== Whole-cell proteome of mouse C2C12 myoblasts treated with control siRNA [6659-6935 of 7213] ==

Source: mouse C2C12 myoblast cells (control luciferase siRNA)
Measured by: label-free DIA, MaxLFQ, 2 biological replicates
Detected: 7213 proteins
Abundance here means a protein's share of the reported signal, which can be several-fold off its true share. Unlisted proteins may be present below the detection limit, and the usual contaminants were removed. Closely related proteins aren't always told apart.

DNA-binding protein inhibitor ID-1 (Id1): 6.9 ppm; Carbohydrate sulfotransferase 14 (Chst14): 6.9 ppm; Selenocysteine insertion sequence-binding protein 2 (Secisbp2): 6.9 ppm; Semaphorin-4B (Sema4b): 6.9 ppm; Proline-rich protein 11 (Prr11): 6.9 ppm; TatD DNase domain-containing 2 (Tatdn2): 6.9 ppm; Leucine-rich repeat transmembrane protein FLRT2 (Flrt2): 6.9 ppm; Progesterone immunomodulatory-binding factor 1 (Pibf1): 6.9 ppm; Pseudokinase FAM20A (Fam20a): 6.9 ppm; E3 SUMO-protein ligase PIAS1 (Pias1): 6.9 ppm; Ski-like protein (Skil): 6.9 ppm; Glucose-induced degradation protein 8 homolog (Gid8): 6.9 ppm; WD repeat-containing protein 20 (Wdr20): 6.8 ppm; Phospholipid-transporting ATPase 11C (Atp11c): 6.8 ppm; BTB/POZ domain-containing protein 9 (Btbd9): 6.8 ppm; Glucosaminyl (N-acetyl) transferase 2, I-branching enzyme (Gcnt2): 6.8 ppm; Sentrin-specific protease 6 (Senp6): 6.8 ppm; tRNA-splicing endonuclease subunit Sen15 (Tsen15): 6.8 ppm.
NADH dehydrogenase [ubiquinone] 1 alpha subcomplex assembly factor 4 (Ndufaf4): 6.8 ppm; Fanconi anemia core complex-associated protein 100 (Faap100): 6.8 ppm; Electroneutral sodium bicarbonate exchanger 1 (Slc4a8): 6.8 ppm; Mesoderm induction early response protein 3 (Mier3): 6.8 ppm; Chromodomain-helicase-DNA-binding protein 6 (Chd6): 6.8 ppm; Chondroitin sulfate N-acetylgalactosaminyltransferase 2 (Csgalnact2): 6.8 ppm; Kinesin light chain 3 (Klc3): 6.8 ppm, seen in 1 of 2; Serine-rich coiled-coil domain-containing protein 2 (Ccser2): 6.7 ppm; Calmodulin-regulated spectrin-associated protein 3 (Camsap3): 6.7 ppm, seen in 1 of 2; Ephrin type-A receptor 4 (Epha4): 6.7 ppm; Ethanolamine kinase 1 (Etnk1): 6.7 ppm; Lactosylceramide alpha-2,3-sialyltransferase (St3gal5): 6.7 ppm; Tumor necrosis factor alpha-induced protein 3 (Tnfaip3): 6.7 ppm; Membrane-bound transcription factor site-1 protease (Mbtps1): 6.7 ppm; Zinc finger protein 787 (Znf787): 6.7 ppm; Protocadherin-19 (Pcdh19): 6.7 ppm; Periphilin-1 (Pphln1): 6.7 ppm; ELL-associated factor 1 (Eaf1): 6.7 ppm.
Protein Shroom4 (Shroom4): 6.7 ppm; Cyclin-L1 (Ccnl1): 6.7 ppm; ATP-dependent DNA helicase Q5 (Recql5): 6.7 ppm; Low-density lipoprotein receptor-related protein 12 (Lrp12): 6.7 ppm; Nuclear receptor coactivator 4 (Ncoa4): 6.7 ppm; DNA topoisomerase 3-alpha (Top3a): 6.6 ppm; B9 domain-containing protein 1 (B9d1): 6.6 ppm; Protein YIPF6 (Yipf6): 6.6 ppm; Transcription factor EB (Tfeb): 6.6 ppm; Rearranged L-myc fusion sequence (Rlf): 6.6 ppm; Meiotic nuclear division protein 1 homolog (Mnd1): 6.6 ppm; Scm-like with four MBT domains protein 1 (Sfmbt1): 6.6 ppm; Protein FRA10AC1 homolog (Fra10ac1): 6.6 ppm; U3 small nucleolar RNA-associated protein 14 homolog B (Utp14b): 6.6 ppm; Ras-specific guanine nucleotide-releasing factor RalGPS2 (Ralgps2): 6.6 ppm; N-acetyllactosaminide beta-1,3-N-acetylglucosaminyltransferase 2 (B3GNT2): 6.6 ppm; C2 domain-containing protein 2 (C2cd2): 6.6 ppm; Zinc finger protein 385A (Znf385a): 6.5 ppm.
Non-structural maintenance of chromosomes element 3 homolog (Nsmce3): 6.5 ppm; Vacuolar ATPase assembly protein VMA22 (Vma22): 6.5 ppm; Centrin-2 (Cetn2): 6.5 ppm; Pseudouridylate synthase TRUB1 (Trub1): 6.5 ppm; Corepressor interacting with RBPJ 1 (Cir1): 6.5 ppm; CXADR-like membrane protein (Clmp): 6.5 ppm; Proline/serine-rich coiled-coil protein 1 (Psrc1): 6.5 ppm; Zinc finger protein 971 (Zfp971): 6.5 ppm; Diacylglycerol kinase zeta (Dgkz): 6.5 ppm; Pterin-4-alpha-carbinolamine dehydratase 2 (Pcbd2): 6.5 ppm; E3 ubiquitin-protein ligase Hakai (Cbll1): 6.5 ppm; NEDD4-binding protein 2-like 2 (N4bp2l2): 6.5 ppm; ETS-related transcription factor Elf-2 (Elf2): 6.4 ppm; Sentrin-specific protease 8 (Senp8): 6.4 ppm; Forkhead box protein P4 (Foxp4): 6.4 ppm; Band 4.1-like protein 4A (Epb41l4a): 6.4 ppm; Protein tyrosine phosphatase type IVA 2 (Ptp4a2): 6.4 ppm; Glutathione S-transferase C-terminal domain-containing protein (Gstcd): 6.4 ppm.
BRD4-interacting chromatin-remodeling complex-associated protein (Bicra): 6.4 ppm; tRNA:m(4)X modification enzyme TRM13 homolog (Trmt13): 6.4 ppm; Zinc finger, MYM domain-containing 1 (Zmym1): 6.4 ppm; Kelch-like protein 25 (Klhl25): 6.4 ppm; GRB2-associated-binding protein 2 (Gab2): 6.4 ppm; Protein Spindly (Spdl1): 6.4 ppm; General transcription factor IIH subunit 3 (Gtf2h3): 6.4 ppm; DNA-3-methyladenine glycosylase (Mpg): 6.4 ppm; Breast cancer type 1 susceptibility protein homolog (Brca1): 6.4 ppm; U6 snRNA phosphodiesterase 1 (Usb1): 6.4 ppm; Centromere protein T (Cenpt): 6.4 ppm; Coiled-coil alpha-helical rod protein 1 (Cchcr1): 6.4 ppm; Zinc finger protein 871 (Zfp871): 6.3 ppm; Transcription factor A, mitochondrial (Tfam): 6.3 ppm; Pleckstrin homology domain-containing family A member 1 (Plekha1): 6.3 ppm; Palmitoyltransferase ZDHHC5 (Zdhhc5): 6.3 ppm; Integrin beta-1-binding protein 1 (Itgb1bp1): 6.3 ppm; GPI ethanolamine phosphate transferase 3, catalytic subunit (Pigo): 6.3 ppm.
Methyltransferase-like 27 (Mettl27): 6.3 ppm, seen in 1 of 2; RIKEN cDNA 9930111J21 gene 1 (9930111J21Rik1): 6.3 ppm; Zinc finger and BTB domain-containing protein 11 (Zbtb11): 6.3 ppm; TNF receptor-associated factor 5 (Traf5): 6.3 ppm; Serine/threonine-protein phosphatase 2A regulatory subunit B'' subunit gamma (Ppp2r3c): 6.3 ppm, seen in 1 of 2; KICSTOR complex protein kaptin (Kptn): 6.3 ppm; Testis-specific Y-encoded-like protein 2 (Tspyl2): 6.3 ppm; Centrosome-associated protein ALMS1 (Alms1): 6.3 ppm; DNA polymerase kappa (Polk): 6.3 ppm; Phospholipid transfer protein C2CD2L (C2cd2l): 6.2 ppm; Prickle-like protein 1 (Prickle1): 6.2 ppm; PHD finger protein 14 (Phf14): 6.2 ppm; Myb/SANT-like DNA-binding domain-containing protein 2 (Msantd2): 6.2 ppm; 5'-deoxynucleotidase HDDC2 (Hddc2): 6.2 ppm; REST corepressor 2 (Rcor2): 6.2 ppm; Mitochondrial import receptor subunit TOM40B (Tomm40l): 6.2 ppm; Zinc finger and SCAN domain-containing protein 21 (Zscan21): 6.2 ppm; Probable E3 ubiquitin-protein ligase MID2 (Mid2): 6.2 ppm.
Probable fibrosin-1 (Fbrs): 6.2 ppm; Protein phosphatase Slingshot homolog 2 (Ssh2): 6.2 ppm; Nuclear RNA export factor 7 (Nxf7): 6.2 ppm; F-box/LRR-repeat protein 6 (Fbxl6): 6.2 ppm; Semaphorin-5A (Sema5a): 6.2 ppm; GATA zinc finger domain-containing protein 1 (Gatad1): 6.2 ppm; Hydroxyacylglutathione hydrolase-like protein (Haghl): 6.2 ppm; All trans-polyprenyl-diphosphate synthase PDSS2 (Pdss2): 6.2 ppm; Coiled-coil domain-containing protein 8 homolog (Ccdc8): 6.2 ppm; cAMP-regulated phosphoprotein 19 (Arpp19): 6.1 ppm; tRNA (uracil-5-)-methyltransferase homolog B (Trmt2b): 6.1 ppm; Y+L amino acid transporter 2 (Slc7a6): 6.1 ppm; Excitatory amino acid transporter 1 (Slc1a3): 6.1 ppm; E3 ubiquitin-protein ligase DTX3L (Dtx3l): 6.1 ppm; U2 small nuclear ribonucleoprotein auxiliary factor 35 kDa subunit-related protein 2 (Zrsr2): 6.1 ppm; DNA-directed RNA polymerase II subunit GRINL1A (Polr2m): 6.1 ppm; Mothers against decapentaplegic homolog 1 (Smad1): 6.1 ppm; cGMP-specific 3',5'-cyclic phosphodiesterase (Pde5a): 6.1 ppm.
Solute carrier family 41 member 3 (Slc41a3): 6.1 ppm; Golgi membrane protein 1 (Golm1): 6.1 ppm; Ubiquitin-associated and SH3 domain-containing protein B (Ubash3b): 6.1 ppm; Serine/threonine-protein kinase VRK3 (Vrk3): 6.1 ppm; Ectonucleoside triphosphate diphosphohydrolase 7 (Entpd7): 6.1 ppm; PHD finger protein 19 (Phf19): 6 ppm; Protein FAM193A (Fam193a): 6 ppm; Death-associated protein kinase 2 (Dapk2): 6 ppm; Cytochrome c oxidase subunit 1 (Mtco1): 6 ppm; Transmembrane protein 87B (Tmem87b): 6 ppm; Twinkle mtDNA helicase (Twnk): 6 ppm; Telomeric repeat-binding factor 2-interacting protein 1 (Terf2ip): 6 ppm; Histone acetyltransferase KAT6A (Kat6a): 6 ppm; Fizzy-related protein homolog (Fzr1): 6 ppm; Jun dimerization protein 2 (Jdp2): 6 ppm; HMG box domain-containing 4 (Hmgxb4): 6 ppm; Arf-GAP with GTPase, ANK repeat and PH domain-containing protein 1 (Agap1): 6 ppm; E3 ubiquitin-protein ligase HACE1 (Hace1): 6 ppm.
BCL-6 corepressor-like protein 1 (Bcorl1): 6 ppm; Ectonucleotide pyrophosphatase/phosphodiesterase family member 1 (Enpp1): 5.9 ppm; Intermediate filament family orphan 2 (Iffo2): 5.9 ppm, seen in 1 of 2; EPM2A-interacting protein 1 (Epm2aip1): 5.9 ppm; SURP and G-patch domain-containing protein 2 (Sugp2): 5.9 ppm; Retinaldehyde dehydrogenase 3 (Aldh1a3): 5.9 ppm; ERO1-like protein beta (Ero1b): 5.8 ppm; E3 ubiquitin-protein ligase FANCL (Fancl): 5.8 ppm; Dysferlin (Dysf): 5.8 ppm, seen in 1 of 2; Acetyl-coenzyme A synthetase, cytoplasmic (Acss2): 5.8 ppm; Ubiquitin-conjugating enzyme E2 A (Ube2a): 5.8 ppm; Platelet-activating factor acetylhydrolase (Pla2g7): 5.8 ppm; Microtubule-associated protein 2 (Map2): 5.8 ppm; Protocadherin 1 (Pcdh1): 5.8 ppm; Diacylglycerol kinase eta (Dgkh): 5.8 ppm; Biogenesis of lysosome-related organelles complex 1 subunit 1 (Bloc1s1): 5.8 ppm; Proline-rich protein 12 (Prr12): 5.8 ppm; Ribonucleoside-diphosphate reductase subunit M2 B (Rrm2b): 5.8 ppm, seen in 1 of 2.
Cytochrome c oxidase copper chaperone (Cox17): 5.8 ppm; F-box only protein 11 (Fbxo11): 5.8 ppm; Ephrin type-A receptor 1 (Epha1): 5.8 ppm; ATR-interacting protein (Atrip): 5.7 ppm; Male-specific lethal 1 homolog (Msl1): 5.7 ppm; Tubulin polyglutamylase complex subunit 2 (Tpgs2): 5.7 ppm; DNA repair protein RAD51 homolog 4 (Rad51d): 5.7 ppm; Pleckstrin homology domain-containing family G member 2 (Plekhg2): 5.7 ppm; Hyaluronidase-2 (Hyal2): 5.7 ppm; Angiomotin-like protein 1 (Amotl1): 5.7 ppm; Microtubule-associated tumor suppressor 1 homolog (Mtus1): 5.7 ppm; Inositol-trisphosphate 3-kinase C (Itpkc): 5.7 ppm; GDNF-inducible zinc finger protein 1 (Gzf1): 5.7 ppm; Hepatocyte growth factor receptor (Met): 5.7 ppm; Zinc finger protein 280D (Znf280d): 5.7 ppm; AF4/FMR2 family member 1 (Aff1): 5.7 ppm; Thioredoxin domain-containing protein 16 (Txndc16): 5.7 ppm; Nuclear factor of activated T-cells, cytoplasmic 3 (Nfatc3): 5.6 ppm.
Protein Atg16l2 (Atg16l2): 5.6 ppm; Cell surface glycoprotein MUC18 (Mcam): 5.6 ppm; Consortin (Cnst): 5.6 ppm; Angiomotin-like protein 2 (Amotl2): 5.6 ppm; Myc-associated zinc finger protein (Maz): 5.6 ppm; Protein O-mannosyl-transferase TMTC4 (Tmtc4): 5.6 ppm; Histone H2A type 2-B (H2ac21): 5.6 ppm; Transmembrane protein with metallophosphoesterase domain (Tmppe): 5.5 ppm; TRAF3-interacting protein 1 (Traf3ip1): 5.5 ppm; BRCA1-associated RING domain protein 1 (Bard1): 5.5 ppm; Cystathionine gamma-lyase (Cth): 5.5 ppm; Zinc finger CCHC domain-containing protein 7 (Zcchc7): 5.5 ppm; TBC1 domain family member 2A (Tbc1d2): 5.5 ppm; RNA-binding motif protein, X-linked 2 (Rbmx2): 5.5 ppm; Integral membrane protein GPR180 (Gpr180): 5.5 ppm, seen in 1 of 2; Homeobox protein Hox-C11 (Hoxc11): 5.5 ppm; Protein Jumonji (Jarid2): 5.5 ppm; RNA-binding protein 20 (Rbm20): 5.4 ppm.
Dystrophin-related protein 2 (Drp2): 5.4 ppm; N-acetylglucosamine-1-phosphotransferase subunits alpha/beta (Gnptab): 5.4 ppm; Little elongation complex subunit 1 (Ice1): 5.4 ppm; Transmembrane protein 143 (Tmem143): 5.4 ppm; Enhancer of polycomb homolog 1 (Epc1): 5.4 ppm; Leucine-rich repeat and coiled-coil domain-containing protein 1 (Lrrcc1): 5.4 ppm; Syntaxin-binding protein 4 (Stxbp4): 5.4 ppm; Mitochondrial import inner membrane translocase subunit Tim17-A (Timm17a): 5.4 ppm; Guanine nucleotide exchange factor VAV2 (Vav2): 5.4 ppm; C->U-editing enzyme APOBEC-2 (Apobec2): 5.4 ppm; Zinc finger protein 524 (Znf524): 5.4 ppm; Ectonucleoside triphosphate diphosphohydrolase 6 (Entpd6): 5.4 ppm; DNA-binding protein RFX2 (Rfx2): 5.4 ppm; LIM and senescent cell antigen-like-containing domain protein 2 (Lims2): 5.3 ppm; Cadherin-13 (Cdh13): 5.3 ppm; BSD domain-containing protein 1 (Bsdc1): 5.3 ppm; Cytochrome P450 4V2 (Cyp4v2): 5.3 ppm; Steroid hormone receptor ERR1 (Esrra): 5.3 ppm.
Cytoskeleton-associated protein 2-like (Ckap2l): 5.3 ppm; DNA repair protein RAD51 homolog 2 (Rad51b): 5.3 ppm; Guanine nucleotide-binding protein subunit beta-like protein 1 (Gnb1l): 5.3 ppm, seen in 1 of 2; Protein S100-A16 (S100a16): 5.2 ppm; F-box only protein 21 (Fbxo21): 5.2 ppm; Endonuclease III-like protein 1 (Nthl1): 5.2 ppm; E3 ubiquitin-protein ligase CHFR (Chfr): 5.2 ppm; Dual specificity protein phosphatase 22 (Dusp22): 5.2 ppm; Cyclin-dependent kinase 8 (Cdk8): 5.2 ppm; Homeobox protein PKNOX1 (Pknox1): 5.2 ppm, seen in 1 of 2; Transmembrane protein 120B (Tmem120b): 5.2 ppm; NADPH-dependent diflavin oxidoreductase 1 (Ndor1): 5.2 ppm; Ubiquitin carboxyl-terminal hydrolase 33 (Usp33): 5.2 ppm, seen in 1 of 2; Zinc finger and BTB domain-containing protein 7B (Zbtb7b): 5.2 ppm; Caskin-2 (Caskin2): 5.2 ppm; Cyclin-D1-binding protein 1 (Ccndbp1): 5.2 ppm; X-linked lymphocyte-regulated protein PM1 (Xlr): 5.2 ppm; Retinoic acid receptor alpha (Rara): 5.1 ppm.
Ral GTPase-activating protein subunit alpha-2 (Ralgapa2): 5.1 ppm; Histone-lysine N-methyltransferase 2C (Kmt2c): 5.1 ppm; Protein AF-9 (Mllt3): 5.1 ppm; von Hippel-Lindau disease tumor suppressor (Vhl): 5.1 ppm; Rho-related BTB domain-containing protein 3 (Rhobtb3): 5.1 ppm; Mediator of RNA polymerase II transcription subunit 19 (Med19): 5 ppm; Endoribonuclease ZC3H12A (Zc3h12a): 5 ppm; Syntaxin-11 (Stx11): 5 ppm; Zinc finger protein 579 (Znf579): 5 ppm; Phospholipid-transporting ATPase IF (Atp11b): 5 ppm; TRAF-type zinc finger domain-containing protein 1 (Trafd1): 5 ppm; Zfp617 protein (Zfp617): 5 ppm, seen in 1 of 2; Transmembrane protein 183 (Tmem183): 5 ppm; Mitochondrial fission regulator 2 (Mtfr2): 5 ppm; Pleckstrin homology domain-containing family A member 8 (Plekha8): 5 ppm; Protein FAM83D (Fam83d): 5 ppm, seen in 1 of 2; G-protein coupled receptor family C group 5 member B (Gprc5b): 5 ppm; Holliday junction recognition protein (Hjurp): 4.9 ppm.
Phospholipid phosphatase 5 (Plpp5): 4.9 ppm, seen in 1 of 2; Serine/threonine-protein kinase/endoribonuclease IRE1 (Ern1): 4.9 ppm; Ankyrin repeat domain-containing protein 10 (Ankrd10): 4.9 ppm; CtBP-interacting BTB zinc finger protein (Zbtb38): 4.9 ppm, seen in 1 of 2; E3 ubiquitin-protein ligase RNFT1 (Rnft1): 4.9 ppm, seen in 1 of 2; tRNA-specific adenosine deaminase 2 (Adat2): 4.9 ppm; Sodium channel and clathrin linker 1 (Sclt1): 4.9 ppm; Ras association domain-containing protein 8 (Rassf8): 4.9 ppm; Spindlin-4 (Spin4): 4.9 ppm; Protein BRICK1 (Brk1): 4.9 ppm; Apolipoprotein B receptor (Apobr): 4.9 ppm; Tetratricopeptide repeat protein 38 (Ttc38): 4.9 ppm; Zinc finger protein 62 (Zfp62): 4.8 ppm; E3 ubiquitin-protein ligase SIAH1A (Siah1a): 4.8 ppm, seen in 1 of 2; RNA exonuclease 1 homolog (Rexo1): 4.8 ppm; Histone-lysine N-methyltransferase EZH1 (Ezh1): 4.8 ppm; Serine/threonine-protein kinase 35 (Stk35): 4.8 ppm; Oxysterol-binding protein (Osbpl7): 4.8 ppm.
Biogenesis of lysosome-related organelles complex 1 subunit 6 (Bloc1s6): 4.8 ppm; Guanosine-3',5'-bis(diphosphate) 3'-pyrophosphohydrolase MESH1 (Hddc3): 4.8 ppm, seen in 1 of 2; Nuclear prelamin A recognition factor (Narf): 4.8 ppm; DCN1-like protein 3 (Dcun1d3): 4.8 ppm; Cyclin-dependent kinase 4 inhibitor C (Cdkn2c): 4.7 ppm; Sarcosine dehydrogenase, mitochondrial (Sardh): 4.7 ppm; Abnormal spindle-like microcephaly-associated protein homolog (Aspm): 4.7 ppm.